== Macaca fascicularis GDI1, Rab GDP dissociation inhibitor alpha ==

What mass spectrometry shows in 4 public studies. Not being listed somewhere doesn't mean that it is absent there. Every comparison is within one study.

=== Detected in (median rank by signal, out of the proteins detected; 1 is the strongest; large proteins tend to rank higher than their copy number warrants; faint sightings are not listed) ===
- spinal cord | #85 of 5200 (1 study)
- cerebral cortex | #87 of 5300 (1 study)
- sperm | #410 of 1500 (1 study)
- liver | #2000 of 4300 (1 study)

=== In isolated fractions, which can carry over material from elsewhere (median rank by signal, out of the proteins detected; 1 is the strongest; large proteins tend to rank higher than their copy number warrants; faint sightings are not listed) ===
- cerebral cortex, synaptosomes | #120 of 7900 (1 study)